## SLC7A5, Large neutral amino acids transporter small subunit 1, Sus scrofa [K9IVK6]

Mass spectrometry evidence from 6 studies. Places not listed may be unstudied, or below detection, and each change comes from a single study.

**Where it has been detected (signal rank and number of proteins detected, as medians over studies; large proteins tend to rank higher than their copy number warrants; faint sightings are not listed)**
cecum [no. 1400 of 3500 (1 study)]
duodenum [no. 1500 of 3500 (1 study)]
pancreas [no. 2100 of 6500 (2 studies, 1700 to 2400)]
anterior pituitary cells [no. 2200 of 6400 (1 study)]
pancreatic ductal organoids [no. 2600 of 8300 (1 study)]
caudate nucleus [no. 2900 of 5100 (1 study)]